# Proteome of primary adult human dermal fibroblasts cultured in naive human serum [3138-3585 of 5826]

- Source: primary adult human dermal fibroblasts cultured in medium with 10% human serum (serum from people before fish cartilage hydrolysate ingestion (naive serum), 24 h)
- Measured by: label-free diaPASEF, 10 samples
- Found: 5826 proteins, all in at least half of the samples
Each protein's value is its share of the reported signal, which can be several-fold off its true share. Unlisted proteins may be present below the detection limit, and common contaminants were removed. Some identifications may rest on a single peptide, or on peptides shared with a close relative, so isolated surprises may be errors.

rank,gene,name,share (ppm),found in
3138,HSF1,Heat shock factor protein 1,31,10/10
3139,BAIAP2,BAR/IMD domain-containing adapter protein 2,31,10/10
3140,PYCR3,Pyrroline-5-carboxylate reductase 3,31,10/10
3141,WDR74,WD repeat-containing protein 74,31,10/10
3142,DSEL,Dermatan-sulfate epimerase-like protein,31,10/10
3143,TMEM168,Transmembrane protein 168,31,10/10
3144,CAVIN2,Caveolae-associated protein 2,31,10/10
3145,MMADHC,Cobalamin trafficking protein CblD,31,10/10
3146,NOMO1,BOS complex subunit NOMO1,31,10/10
3147,GJA1,Gap junction alpha-1 protein,31,10/10
3148,NAPB,Beta-soluble NSF attachment protein,31,10/10
3149,TIMP2,Metalloproteinase inhibitor 2,31,10/10
3150,NDUFA11,NADH dehydrogenase [ubiquinone] 1 alpha subcomplex subunit 11,31,10/10
3151,YTHDF1,YTH domain-containing family protein 1,31,10/10
3152,ATXN7L3B,Ataxin-7-like protein 3B,31,10/10
3153,M6PR,Cation-dependent mannose-6-phosphate receptor,31,10/10
3154,KIF1C,Kinesin-like protein KIF1C,31,10/10
3155,RAPH1,Ras-associated and pleckstrin homology domains-containing protein 1,31,10/10
3156,VAMP5,Vesicle-associated membrane protein 5,31,10/10
3157,WASH6P,WAS protein family homolog 6,31,10/10
3158,MED30,Mediator of RNA polymerase II transcription subunit 30,31,10/10
3159,ACY1,Aminoacylase-1,31,10/10
3160,NELFE,Negative elongation factor E,31,10/10
3161,IRF3,Interferon regulatory factor 3,31,10/10
3162,LRCH1,Leucine-rich repeat and calponin homology domain-containing protein 1,31,10/10
3163,LBP,Lipopolysaccharide-binding protein,31,10/10
3164,AGL,Glycogen debranching enzyme,31,10/10
3165,MRPL11,Large ribosomal subunit protein uL11m,31,10/10
3166,IRF2BPL,Probable E3 ubiquitin-protein ligase IRF2BPL,31,10/10
3167,RFC5,Replication factor C subunit 5,31,10/10
3168,MYBBP1A,Myb-binding protein 1A,30,10/10
3169,AIFM2,Ferroptosis suppressor protein 1,30,10/10
3170,SLC38A2,Sodium-coupled neutral amino acid symporter 2,30,10/10
3171,H2BC11/H2BC21,Histone H2B type 1-J,30,10/10
3172,MCU,"Calcium uniporter protein, mitochondrial",30,10/10
3173,CENPS,Centromere protein S,30,10/10
3174,GMPR2,GMP reductase 2,30,10/10
3175,UTP20,Small subunit processome component 20 homolog,30,10/10
3176,PTGES3,Prostaglandin E synthase 3,30,10/10
3177,RAB11B,Ras-related protein Rab-11B,30,10/10
3178,BZW2,eIF5-mimic protein 1,30,10/10
3179,ARHGAP12,Rho GTPase-activating protein 12,30,10/10
3180,URGCP,Up-regulator of cell proliferation,30,10/10
3181,VTI1A,Vesicle transport through interaction with t-SNAREs homolog 1A,30,10/10
3182,PATL1,Protein PAT1 homolog 1,30,9/10
3183,ATP6AP2,Renin receptor,30,10/10
3184,MRPS9,Small ribosomal subunit protein uS9m,30,10/10
3185,GRIPAP1,GRIP1-associated protein 1,30,10/10
3186,TMEM97,Sigma intracellular receptor 2,30,10/10
3187,VPS35L,VPS35 endosomal protein-sorting factor-like,30,10/10
3188,AZGP1,Zinc-alpha-2-glycoprotein,30,10/10
3189,TAOK1,Serine/threonine-protein kinase TAO1,30,10/10
3190,MCCC2,"Methylcrotonoyl-CoA carboxylase beta chain, mitochondrial",30,10/10
3191,PPP2R1B,Serine/threonine-protein phosphatase 2A 65 kDa regulatory subunit A beta isoform,30,10/10
3192,CDK4,Cyclin-dependent kinase 4,30,10/10
3193,ASPSCR1,Tether containing UBX domain for GLUT4,30,10/10
3194,MIER1,Mesoderm induction early response protein 1,30,10/10
3195,SPC24,Kinetochore protein Spc24,30,10/10
3196,XXYLT1,Xyloside xylosyltransferase 1,30,10/10
3197,ATF7,Cyclic AMP-dependent transcription factor ATF-7,30,10/10
3198,PDZD11,PDZ domain-containing protein 11,30,10/10
3199,MBD2,Methyl-CpG-binding domain protein 2,30,10/10
3200,WDR26,WD repeat-containing protein 26,30,10/10
3201,ZBTB8OS,Protein archease,30,10/10
3202,UBE2H,Ubiquitin-conjugating enzyme E2 H,30,9/10
3203,ACYP2,Acylphosphatase-2,30,10/10
3204,TUBGCP3,Gamma-tubulin complex component 3,30,10/10
3205,PPP6R1,Serine/threonine-protein phosphatase 6 regulatory subunit 1,30,10/10
3206,PIP5K1A,Phosphatidylinositol 4-phosphate 5-kinase type-1 alpha,30,10/10
3207,CTPS2,CTP synthase 2,30,10/10
3208,GPN1,GPN-loop GTPase 1,30,10/10
3209,PUS7,Pseudouridylate synthase 7 homolog,30,10/10
3210,MMRN1,Multimerin-1,30,10/10
3211,SUMF1,Formylglycine-generating enzyme,30,10/10
3212,PDPK1,3-phosphoinositide-dependent protein kinase 1,30,10/10
3213,GHITM,Growth hormone-inducible transmembrane protein,30,10/10
3214,PDCD2,Programmed cell death protein 2,30,10/10
3215,DNAJC10,DnaJ homolog subfamily C member 10,30,10/10
3216,B4GAT1,"Beta-1,4-glucuronyltransferase 1",30,10/10
3217,SNX8,Sorting nexin-8,30,10/10
3218,KIF22,Kinesin-like protein KIF22,30,10/10
3219,RACGAP1,Rac GTPase-activating protein 1,30,10/10
3220,CDK5RAP1,Mitochondrial tRNA methylthiotransferase CDK5RAP1,30,10/10
3221,PIK3CB,"Phosphatidylinositol 4,5-bisphosphate 3-kinase catalytic subunit beta isoform",30,9/10
3222,AEBP1,Adipocyte enhancer-binding protein 1,30,10/10
3223,PBX1,Pre-B-cell leukemia transcription factor 1,30,10/10
3224,TRIM5,Tripartite motif-containing protein 5,30,10/10
3225,UBA7,Ubiquitin-like modifier-activating enzyme 7,30,10/10
3226,CIAO2A,Cytosolic iron-sulfur assembly component 2A,30,10/10
3227,ANAPC1,Anaphase-promoting complex subunit 1,30,10/10
3228,FAM111A,Serine protease FAM111A,30,10/10
3229,SFT2D3,Vesicle transport protein SFT2C,30,10/10
3230,MOXD1,DBH-like monooxygenase protein 1,30,10/10
3231,CCDC9,Coiled-coil domain-containing protein 9,30,10/10
3232,SNX30,Sorting nexin-30,30,10/10
3233,DCUN1D3,DCN1-like protein 3,30,10/10
3234,TRAPPC4,Trafficking protein particle complex subunit 4,30,10/10
3235,EML1,Echinoderm microtubule-associated protein-like 1,30,10/10
3236,DNAJB6,DnaJ homolog subfamily B member 6,30,10/10
3237,RAB43,Ras-related protein Rab-43,30,10/10
3238,GOSR1,Golgi SNAP receptor complex member 1,30,10/10
3239,FAH,Fumarylacetoacetase,30,10/10
3240,ARMC9,LisH domain-containing protein ARMC9,30,10/10
3241,GGA1,ADP-ribosylation factor-binding protein GGA1,30,10/10
3242,HEATR6,HEAT repeat-containing protein 6,29,10/10
3243,ASCC3,Activating signal cointegrator 1 complex subunit 3,29,10/10
3244,RSRC2,Arginine/serine-rich coiled-coil protein 2,29,10/10
3245,PARVB,Beta-parvin,29,10/10
3246,NAXE,NAD(P)H-hydrate epimerase,29,10/10
3247,XPO4,Exportin-4,29,10/10
3248,GSK3A,Glycogen synthase kinase-3 alpha,29,10/10
3249,LAMTOR2,Ragulator complex protein LAMTOR2,29,10/10
3250,USP13,Ubiquitin carboxyl-terminal hydrolase 13,29,10/10
3251,RBFOX2,RNA binding protein fox-1 homolog 2,29,10/10
3252,KLHL42,Kelch-like protein 42,29,10/10
3253,DCUN1D1,DCN1-like protein 1,29,10/10
3254,PPFIA1,Liprin-alpha-1,29,10/10
3255,MYD88,Myeloid differentiation primary response protein MyD88,29,10/10
3256,MRPL53,Large ribosomal subunit protein mL53,29,10/10
3257,AAR2,Protein AAR2 homolog,29,10/10
3258,EML2,Echinoderm microtubule-associated protein-like 2,29,10/10
3259,MRPS10,Small ribosomal subunit protein uS10m,29,10/10
3260,THOC7,THO complex subunit 7,29,10/10
3261,TAP2,Antigen peptide transporter 2,29,10/10
3262,DENR,Density-regulated protein,29,10/10
3263,ACYP1,Acylphosphatase-1,29,10/10
3264,TBRG4,FAST kinase domain-containing protein 4,29,10/10
3265,TRADD,Tumor necrosis factor receptor type 1-associated DEATH domain protein,29,10/10
3266,CTBP1,C-terminal-binding protein 1,29,10/10
3267,TRIM26,Tripartite motif-containing protein 26,29,10/10
3268,ARFGEF1,Brefeldin A-inhibited guanine nucleotide-exchange protein 1,29,10/10
3269,RELCH,RAB11-binding protein RELCH,29,10/10
3270,FLYWCH2,FLYWCH family member 2,29,10/10
3271,CCDC88A,Girdin,29,10/10
3272,NSUN4,5-cytosine rRNA methyltransferase NSUN4,29,10/10
3273,SNX12,Sorting nexin-12,29,10/10
3274,PROS1,Vitamin K-dependent protein S,29,10/10
3275,UBE2E2,Ubiquitin-conjugating enzyme E2 E2,29,10/10
3276,SVEP1,"Sushi, von Willebrand factor type A, EGF and pentraxin domain-containing protein 1",29,10/10
3277,EIF2AK4,eIF-2-alpha kinase GCN2,29,10/10
3278,CHMP3,Charged multivesicular body protein 3,29,10/10
3279,TRPM4,Transient receptor potential cation channel subfamily M member 4,29,10/10
3280,GATD3,"Glutamine amidotransferase-like class 1 domain-containing protein 3, mitochondrial",29,10/10
3281,UBR7,Putative E3 ubiquitin-protein ligase UBR7,29,10/10
3282,RALB,Ras-related protein Ral-B,29,10/10
3283,CRYZL1,Quinone oxidoreductase-like protein 1,29,10/10
3284,NADSYN1,Glutamine-dependent NAD(+) synthetase,29,10/10
3285,ORMDL3,ORM1-like protein 3,29,10/10
3286,PAPOLA,Poly(A) polymerase alpha,29,10/10
3287,FBXO30,F-box only protein 30,29,9/10
3288,PDCD2L,Programmed cell death protein 2-like,29,10/10
3289,ASL,Argininosuccinate lyase,29,10/10
3290,CHAF1B,Chromatin assembly factor 1 subunit B,29,10/10
3291,DNAJC1,DnaJ homolog subfamily C member 1,29,10/10
3292,COMMD1,COMM domain-containing protein 1,28,10/10
3293,MLST8,Target of rapamycin complex subunit LST8,28,10/10
3294,RPRD1B,Regulation of nuclear pre-mRNA domain-containing protein 1B,28,10/10
3295,NCAPH2,Condensin-2 complex subunit H2,28,10/10
3296,ADA,Adenosine deaminase,28,10/10
3297,MAPK9,Mitogen-activated protein kinase 9,28,10/10
3298,PRKRA,Interferon-inducible double-stranded RNA-dependent protein kinase activator A,28,10/10
3299,AATF,Protein AATF,28,10/10
3300,STRN3,Striatin-3,28,10/10
3301,MMP2,72 kDa type IV collagenase,28,10/10
3302,SURF4,Surfeit locus protein 4,28,10/10
3303,BCL9L,B-cell CLL/lymphoma 9-like protein,28,10/10
3304,IFIT5,Interferon-induced protein with tetratricopeptide repeats 5,28,10/10
3305,LPCAT1,Lysophosphatidylcholine acyltransferase 1,28,10/10
3306,ARSA,Arylsulfatase A,28,10/10
3307,TSPYL1,Testis-specific Y-encoded-like protein 1,28,10/10
3308,CLGN,Calmegin,28,10/10
3309,CTDSP1,Carboxy-terminal domain RNA polymerase II polypeptide A small phosphatase 1,28,10/10
3310,DSCC1,Sister chromatid cohesion protein DCC1,28,10/10
3311,TLE4,Transducin-like enhancer protein 4,28,10/10
3312,XIAP,E3 ubiquitin-protein ligase XIAP,28,10/10
3313,PEAK1,Inactive tyrosine-protein kinase PEAK1,28,10/10
3314,TRMT1L,tRNA (guanine(27)-N(2))-dimethyltransferase,28,10/10
3315,ASCC2,Activating signal cointegrator 1 complex subunit 2,28,10/10
3316,EXOC2,Exocyst complex component 2,28,10/10
3317,SMARCA1,SWI/SNF-related matrix-associated actin-dependent regulator of chromatin subfamily A member 1,28,10/10
3318,GABARAP,Gamma-aminobutyric acid receptor-associated protein,28,10/10
3319,NSMCE4A,Non-structural maintenance of chromosomes element 4 homolog A,28,10/10
3320,INCENP,Inner centromere protein,28,10/10
3321,LTN1,E3 ubiquitin-protein ligase listerin,28,10/10
3322,TAOK3,Serine/threonine-protein kinase TAO3,28,10/10
3323,TIMM21,Mitochondrial import inner membrane translocase subunit Tim21,28,10/10
3324,FGF1,Fibroblast growth factor 1,28,10/10
3325,CDK6,Cyclin-dependent kinase 6,28,10/10
3326,MARK3,MAP/microtubule affinity-regulating kinase 3,28,10/10
3327,TBC1D25,TBC1 domain family member 25,28,10/10
3328,FAM177A1,Protein FAM177A1,28,10/10
3329,PIP4K2B,Phosphatidylinositol 5-phosphate 4-kinase type-2 beta,28,10/10
3330,ZMYND8,MYND-type zinc finger-containing chromatin reader ZMYND8,28,10/10
3331,HAPLN1,Hyaluronan and proteoglycan link protein 1,28,10/10
3332,SMG8,Nonsense-mediated mRNA decay factor SMG8,28,10/10
3333,PRCC,Proline-rich protein PRCC,28,10/10
3334,MRPL18,Large ribosomal subunit protein uL18m,28,10/10
3335,SIPA1L3,Signal-induced proliferation-associated 1-like protein 3,28,10/10
3336,FNTB,Protein farnesyltransferase subunit beta,28,10/10
3337,BTBD2,BTB/POZ domain-containing protein 2,28,10/10
3338,ITCH,E3 ubiquitin-protein ligase Itchy homolog,28,10/10
3339,PSME4,Proteasome activator complex subunit 4,28,10/10
3340,PIR,Pirin,28,10/10
3341,PPP4R3A,Serine/threonine-protein phosphatase 4 regulatory subunit 3A,28,10/10
3342,MARCHF5,E3 ubiquitin-protein ligase MARCHF5,28,10/10
3343,HAX1,HCLS1-associated protein X-1,28,9/10
3344,RRP1,Ribosomal RNA processing protein 1 homolog A,28,10/10
3345,DNTTIP2,Deoxynucleotidyltransferase terminal-interacting protein 2,28,10/10
3346,AKAP8L,A-kinase anchor protein 8-like,28,10/10
3347,PTPRF,Receptor-type tyrosine-protein phosphatase F,28,10/10
3348,THUMPD1,THUMP domain-containing protein 1,28,10/10
3349,THOC3,THO complex subunit 3,28,10/10
3350,ANK2,Ankyrin-2,28,10/10
3351,RUSF1,RUS family member 1,28,10/10
3352,EFR3A,Protein EFR3 homolog A,28,8/10
3353,TGFB1,Transforming growth factor beta-1 proprotein,28,10/10
3354,LTV1,Protein LTV1 homolog,28,10/10
3355,RIOX2,Ribosomal oxygenase 2,28,10/10
3356,H6PD,GDH/6PGL endoplasmic bifunctional protein,28,10/10
3357,CRNKL1,Crooked neck-like protein 1,28,10/10
3358,COX7C,"Cytochrome c oxidase subunit 7C, mitochondrial",28,10/10
3359,ERAP2,Endoplasmic reticulum aminopeptidase 2,28,10/10
3360,TMEM245,Transmembrane protein 245,28,10/10
3361,VPS26B,Vacuolar protein sorting-associated protein 26B,28,10/10
3362,SPR,Sepiapterin reductase,28,10/10
3363,SERPINF1,Pigment epithelium-derived factor,28,10/10
3364,PTCD3,Small ribosomal subunit protein mS39,28,10/10
3365,SHFL,Shiftless antiviral inhibitor of ribosomal frameshifting protein,28,10/10
3366,MED20,Mediator of RNA polymerase II transcription subunit 20,28,10/10
3367,TAP1,Antigen peptide transporter 1,28,10/10
3368,GAS6,Growth arrest-specific protein 6,28,10/10
3369,SHC1,SHC-transforming protein 1,27,10/10
3370,JUNB,Transcription factor JunB,27,10/10
3371,LARS2,"Leucine--tRNA ligase, mitochondrial",27,10/10
3372,PLCD3,"1-phosphatidylinositol 4,5-bisphosphate phosphodiesterase delta-3",27,10/10
3373,TARBP2,RISC-loading complex subunit TARBP2,27,10/10
3374,CDK11B/CDK11A,Cyclin-dependent kinase 11B,27,10/10
3375,EHHADH,Peroxisomal bifunctional enzyme,27,10/10
3376,EEF2K,Eukaryotic elongation factor 2 kinase,27,10/10
3377,ANKLE2,Ankyrin repeat and LEM domain-containing protein 2,27,10/10
3378,HSPA13,Heat shock 70 kDa protein 13,27,10/10
3379,CORO7,Coronin-7,27,10/10
3380,RRS1,Ribosome biogenesis regulatory protein homolog,27,10/10
3381,PCCB,"Propionyl-CoA carboxylase beta chain, mitochondrial",27,10/10
3382,SMG1,Serine/threonine-protein kinase SMG1,27,10/10
3383,CLK3,Dual specificity protein kinase CLK3,27,10/10
3384,PNO1,RNA-binding protein PNO1,27,10/10
3385,RRP8,Ribosomal RNA-processing protein 8,27,10/10
3386,POLR2C,DNA-directed RNA polymerase II subunit RPB3,27,10/10
3387,ASF1A,Histone chaperone ASF1A,27,10/10
3388,PPP1R21,Protein phosphatase 1 regulatory subunit 21,27,10/10
3389,A1BG,Alpha-1B-glycoprotein,27,10/10
3390,STX16,Syntaxin-16,27,10/10
3391,LZIC,Protein LZIC,27,10/10
3392,PLEKHF1,Pleckstrin homology domain-containing family F member 1,27,10/10
3393,MANBAL,Protein MANBAL,27,10/10
3394,ATP6V1C1,V-type proton ATPase subunit C 1,27,10/10
3395,CLN5,Bis(monoacylglycero)phosphate synthase CLN5,27,10/10
3396,RDH14,Retinol dehydrogenase 14,27,10/10
3397,ASAP2,"Arf-GAP with SH3 domain, ANK repeat and PH domain-containing protein 2",27,10/10
3398,NUMBL,Numb-like protein,27,10/10
3399,ARL6IP4,ADP-ribosylation factor-like protein 6-interacting protein 4,27,10/10
3400,MED1,Mediator of RNA polymerase II transcription subunit 1,27,10/10
3401,TMEM131,Transmembrane protein 131,27,10/10
3402,QRICH1,Transcriptional regulator QRICH1,27,10/10
3403,NDC80,Kinetochore protein NDC80 homolog,27,10/10
3404,NAA20,N-alpha-acetyltransferase 20,27,10/10
3405,GRPEL1,"GrpE protein homolog 1, mitochondrial",27,10/10
3406,NAAA,N-acylethanolamine-hydrolyzing acid amidase,27,10/10
3407,PPM1A,Protein phosphatase 1A,27,10/10
3408,SLFN11,Schlafen family member 11,27,10/10
3409,GTF2B,Transcription initiation factor IIB,27,10/10
3410,ANO6,Anoctamin-6,27,10/10
3411,ABHD16A,Phosphatidylserine lipase ABHD16A,27,10/10
3412,PRPSAP2,Phosphoribosyl pyrophosphate synthase-associated protein 2,27,10/10
3413,BUD23,18S rRNA (guanine-N(7))-methyltransferase,27,10/10
3414,OXR1,Oxidation resistance protein 1,27,10/10
3415,C1QB,Complement C1q subcomponent subunit B,27,10/10
3416,GABARAPL1,Gamma-aminobutyric acid receptor-associated protein-like 1,27,10/10
3417,CLMP,CXADR-like membrane protein,27,10/10
3418,NME7,Nucleoside diphosphate kinase homolog 7,27,10/10
3419,FAS,Tumor necrosis factor receptor superfamily member 6,27,10/10
3420,SLC7A1,High affinity cationic amino acid transporter 1,27,10/10
3421,MSRA,Mitochondrial peptide methionine sulfoxide reductase,27,10/10
3422,ARFGEF2,Brefeldin A-inhibited guanine nucleotide-exchange protein 2,27,10/10
3423,PIAS1/PIAS2,E3 SUMO-protein ligase PIAS1,27,10/10
3424,ERCC6L,DNA excision repair protein ERCC-6-like,27,10/10
3425,RPS6KB2,Ribosomal protein S6 kinase beta-2,27,9/10
3426,BLOC1S4,Biogenesis of lysosome-related organelles complex 1 subunit 4,27,10/10
3427,APH1A,Gamma-secretase subunit APH-1A,27,10/10
3428,SAA4,Serum amyloid A-4 protein,27,10/10
3429,CASP8,Caspase-8,27,10/10
3430,ZNF687,Zinc finger protein 687,27,10/10
3431,GSDME,Gasdermin-E,26,10/10
3432,YTHDC2,3'-5' RNA helicase YTHDC2,26,10/10
3433,THOC2,THO complex subunit 2,26,10/10
3434,SDC2,Syndecan-2,26,10/10
3435,CUL5,Cullin-5,26,10/10
3436,FN3KRP,Ketosamine-3-kinase,26,10/10
3437,RTN1,Reticulon-1,26,9/10
3438,AP2S1,AP-2 complex subunit sigma,26,10/10
3439,GOLPH3L,Golgi phosphoprotein 3-like,26,10/10
3440,CEP44,Centrosomal protein of 44 kDa,26,10/10
3441,COMMD4,COMM domain-containing protein 4,26,10/10
3442,SEC62,Translocation protein SEC62,26,10/10
3443,GTF3C3,General transcription factor 3C polypeptide 3,26,10/10
3444,MTMR2,"Phosphatidylinositol-3,5-bisphosphate 3-phosphatase MTMR2",26,10/10
3445,MT-CO3,Cytochrome c oxidase subunit 3,26,10/10
3446,PHRF1,PHD and RING finger domain-containing protein 1,26,10/10
3447,NAA30,N-alpha-acetyltransferase 30,26,10/10
3448,PRKAR1B,cAMP-dependent protein kinase type I-beta regulatory subunit,26,10/10
3449,RFC4,Replication factor C subunit 4,26,10/10
3450,LRRC8C,Volume-regulated anion channel subunit LRRC8C,26,10/10
3451,EP300,Histone acetyltransferase p300,26,10/10
3452,ZEB1,Zinc finger E-box-binding homeobox 1,26,10/10
3453,SYNRG,Synergin gamma,26,10/10
3454,SBF1,Myotubularin-related protein 5,26,10/10
3455,POLR2I,DNA-directed RNA polymerase II subunit RPB9,26,10/10
3456,DNAJB12,DnaJ homolog subfamily B member 12,26,10/10
3457,SRP9,Signal recognition particle 9 kDa protein,26,10/10
3458,RBM42,RNA-binding protein 42,26,10/10
3459,TIMMDC1,"Complex I assembly factor TIMMDC1, mitochondrial",26,10/10
3460,PEX5,Peroxisomal targeting signal 1 receptor,26,10/10
3461,CHMP1A,Charged multivesicular body protein 1a,26,10/10
3462,WDR75,WD repeat-containing protein 75,26,10/10
3463,SLC4A1AP,Kanadaptin,26,10/10
3464,GADD45GIP1,Large ribosomal subunit protein mL64,26,10/10
3465,SMNDC1,Survival of motor neuron-related-splicing factor 30,26,10/10
3466,IPO13,Importin-13,26,10/10
3467,RSL1D1,Ribosomal L1 domain-containing protein 1,26,10/10
3468,DCBLD1,"Discoidin, CUB and LCCL domain-containing protein 1",26,10/10
3469,TSC2,Tuberin,26,10/10
3470,UBE2D1/UBE2D4,Ubiquitin-conjugating enzyme E2 D1,26,9/10
3471,MRPL48,Large ribosomal subunit protein mL48,26,10/10
3472,SLC25A11,Mitochondrial 2-oxoglutarate/malate carrier protein,26,10/10
3473,LYAR,Cell growth-regulating nucleolar protein,26,10/10
3474,PTDSS1,Phosphatidylserine synthase 1,26,10/10
3475,SYNJ2BP,Synaptojanin-2-binding protein,26,10/10
3476,SLC7A6OS,Probable RNA polymerase II nuclear localization protein SLC7A6OS,26,10/10
3477,RAB8B,Ras-related protein Rab-8B,26,10/10
3478,NUDT19,Acyl-coenzyme A diphosphatase NUDT19,26,10/10
3479,MAN2C1,Alpha-mannosidase 2C1,26,10/10
3480,LPCAT4,Lysophospholipid acyltransferase LPCAT4,26,10/10
3481,PLEKHA5,Pleckstrin homology domain-containing family A member 5,26,10/10
3482,GINS1,DNA replication complex GINS protein PSF1,26,10/10
3483,CWC15,Spliceosome-associated protein CWC15 homolog,26,10/10
3484,C6orf89,Bombesin receptor-activated protein C6orf89,26,10/10
3485,NUDT16,U8 snoRNA-decapping enzyme,26,10/10
3486,SYNE3,Nesprin-3,26,10/10
3487,SPRYD4,SPRY domain-containing protein 4,26,10/10
3488,LSM4,U6 snRNA-associated Sm-like protein LSm4,26,10/10
3489,XPNPEP3,Xaa-Pro aminopeptidase 3,26,10/10
3490,FSTL1,Follistatin-related protein 1,26,10/10
3491,RNF113A,E3 ubiquitin-protein ligase RNF113A,26,10/10
3492,SCO1,"Protein SCO1 homolog, mitochondrial",26,10/10
3493,NACA4P,Putative nascent polypeptide-associated complex subunit alpha-like protein,26,9/10
3494,USE1,Vesicle transport protein USE1,26,10/10
3495,NDUFB5,"NADH dehydrogenase [ubiquinone] 1 beta subcomplex subunit 5, mitochondrial",26,10/10
3496,TRAM1,Translocating chain-associated membrane protein 1,26,10/10
3497,C1orf174,UPF0688 protein C1orf174,26,10/10
3498,WDR12,Ribosome biogenesis protein WDR12,26,10/10
3499,SRA1,Steroid receptor RNA activator 1,25,10/10
3500,ZNF346,Zinc finger protein 346,25,9/10
3501,TRAPPC9,Trafficking protein particle complex subunit 9,25,10/10
3502,PTGR3,Prostaglandin reductase 3,25,10/10
3503,MGARP,Protein MGARP,25,10/10
3504,RNASE3,Eosinophil cationic protein,25,10/10
3505,ANO10,Anoctamin-10,25,10/10
3506,PDHX,"Pyruvate dehydrogenase protein X component, mitochondrial",25,10/10
3507,TATDN1,Deoxyribonuclease TATDN1,25,10/10
3508,CNPY4,Protein canopy homolog 4,25,10/10
3509,PTGES2,Prostaglandin E synthase 2,25,10/10
3510,DNAJC21,DnaJ homolog subfamily C member 21,25,10/10
3511,AFM,Afamin,25,10/10
3512,VPS51,Vacuolar protein sorting-associated protein 51 homolog,25,10/10
3513,DHODH,"Dihydroorotate dehydrogenase (quinone), mitochondrial",25,10/10
3514,ATP5MJ,"ATP synthase F(0) complex subunit j, mitochondrial",25,10/10
3515,LMF1,Lipase maturation factor 1,25,10/10
3516,QTRT1,Queuine tRNA-ribosyltransferase catalytic subunit 1,25,10/10
3517,RBM27,RNA-binding protein 27,25,10/10
3518,AIMP2,Aminoacyl tRNA synthase complex-interacting multifunctional protein 2,25,10/10
3519,SERPINA5,Plasma serine protease inhibitor,25,10/10
3520,EGLN1,Egl nine homolog 1,25,10/10
3521,ANKMY2,Ankyrin repeat and MYND domain-containing protein 2,25,10/10
3522,CASK,Peripheral plasma membrane protein CASK,25,10/10
3523,EMC9,ER membrane protein complex subunit 9,25,10/10
3524,PRUNE2,Protein prune homolog 2,25,8/10
3525,STXBP5,Syntaxin-binding protein 5,25,10/10
3526,DUSP23,Dual specificity protein phosphatase 23,25,10/10
3527,PCDHGC3,Protocadherin gamma-C3,25,10/10
3528,METTL5,rRNA N(6)-adenosine-methyltransferase METTL5,25,10/10
3529,PRKACA,cAMP-dependent protein kinase catalytic subunit alpha,25,10/10
3530,IRF2BP2,Interferon regulatory factor 2-binding protein 2,25,10/10
3531,MARK2,Serine/threonine-protein kinase MARK2,25,10/10
3532,NEDD4,E3 ubiquitin-protein ligase NEDD4,25,10/10
3533,DMAP1,DNA methyltransferase 1-associated protein 1,25,10/10
3534,COQ5,"2-methoxy-6-polyprenyl-1,4-benzoquinol methylase, mitochondrial",25,10/10
3535,MINPP1,Multiple inositol polyphosphate phosphatase 1,25,10/10
3536,TMED4,Transmembrane emp24 domain-containing protein 4,25,10/10
3537,GSTM3,Glutathione S-transferase Mu 3,25,10/10
3538,PSPH,Phosphoserine phosphatase,25,10/10
3539,VIPAS39,Spermatogenesis-defective protein 39 homolog,25,10/10
3540,GPR180,Integral membrane protein GPR180,25,10/10
3541,PRMT7,Protein arginine N-methyltransferase 7,25,10/10
3542,WDR54,WD repeat-containing protein 54,25,10/10
3543,NGEF,Ephexin-1,25,10/10
3544,NDST1,Bifunctional heparan sulfate N-deacetylase/N-sulfotransferase 1,25,10/10
3545,MTR,Methionine synthase,25,10/10
3546,TMED8,Protein TMED8,25,10/10
3547,SMPD4,Sphingomyelin phosphodiesterase 4,25,10/10
3548,TSEN34,tRNA-splicing endonuclease subunit Sen34,25,10/10
3549,DTX3L,E3 ubiquitin-protein ligase DTX3L,25,10/10
3550,SCPEP1,Retinoid-inducible serine carboxypeptidase,25,10/10
3551,BPNT2,"Golgi-resident adenosine 3',5'-bisphosphate 3'-phosphatase",25,10/10
3552,TRAPPC12,Trafficking protein particle complex subunit 12,25,10/10
3553,SREK1,Splicing regulatory glutamine/lysine-rich protein 1,25,10/10
3554,MFGE8,Lactadherin,25,10/10
3555,TPMT,Thiopurine S-methyltransferase,25,10/10
3556,DNAJB2,DnaJ homolog subfamily B member 2,25,10/10
3557,XYLB,Xylulose kinase,25,10/10
3558,PKD2,Polycystin-2,25,10/10
3559,PCDHGB4,Protocadherin gamma-B4,25,10/10
3560,GLUL,Glutamine synthetase,25,10/10
3561,DHRS1,Dehydrogenase/reductase SDR family member 1,25,10/10
3562,DHX16,Pre-mRNA-splicing factor ATP-dependent RNA helicase DHX16,25,10/10
3563,NOC2L,Nucleolar complex protein 2 homolog,25,10/10
3564,THOC6,THO complex subunit 6,25,10/10
3565,COASY,Bifunctional coenzyme A synthase,25,10/10
3566,DHDDS,Dehydrodolichyl diphosphate synthase complex subunit DHDDS,25,7/10
3567,HMGCS1,"Hydroxymethylglutaryl-CoA synthase, cytoplasmic",25,10/10
3568,ATF7IP,Activating transcription factor 7-interacting protein 1,25,10/10
3569,ATG7,Ubiquitin-like modifier-activating enzyme ATG7,25,10/10
3570,ZFYVE19,Abscission/NoCut checkpoint regulator,25,10/10
3571,LPIN3,Phosphatidate phosphatase LPIN3,24,10/10
3572,NOB1,RNA-binding protein NOB1,24,10/10
3573,NDUFS5,NADH dehydrogenase [ubiquinone] iron-sulfur protein 5,24,10/10
3574,MPHOSPH10,U3 small nucleolar ribonucleoprotein protein MPP10,24,10/10
3575,MINK1,Misshapen-like kinase 1,24,10/10
3576,ALKBH5,RNA demethylase ALKBH5,24,10/10
3577,ATAD1,Outer mitochondrial transmembrane helix translocase,24,10/10
3578,BABAM2,BRISC and BRCA1-A complex member 2,24,10/10
3579,NT5C2,Cytosolic purine 5'-nucleotidase,24,10/10
3580,ABHD11,sn-1-specific diacylglycerol lipase ABHD11,24,10/10
3581,ALDH4A1,"Delta-1-pyrroline-5-carboxylate dehydrogenase, mitochondrial",24,10/10
3582,FKRP,Ribitol 5-phosphate transferase FKRP,24,10/10
3583,PDP1,"[Pyruvate dehydrogenase [acetyl-transferring]]-phosphatase 1, mitochondrial",24,10/10
3584,RBM22,Pre-mRNA-splicing factor RBM22,24,10/10
3585,PTS,6-pyruvoyl tetrahydrobiopterin synthase,24,10/10